RHTO_04192 (Terpene cyclase/mutase family member), Rhodotorula toruloides

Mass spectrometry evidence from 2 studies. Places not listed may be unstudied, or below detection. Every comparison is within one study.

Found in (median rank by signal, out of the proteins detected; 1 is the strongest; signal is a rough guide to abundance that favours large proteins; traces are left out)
  cultured cells: no. 1300 of 2800 (1 study)

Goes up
  168 h late stationary phase vs 48 h exponential phase [Rhodotorula toruloides cells grown on xylose in batch bioreactors]: 1.5× (n=3)

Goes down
  xylose vs glucose as sole carbon source [Rhodotorula toruloides CBS 14 cells grown in batch bioreactor cultures under nitrogen limitation]: 1.6× (n=3)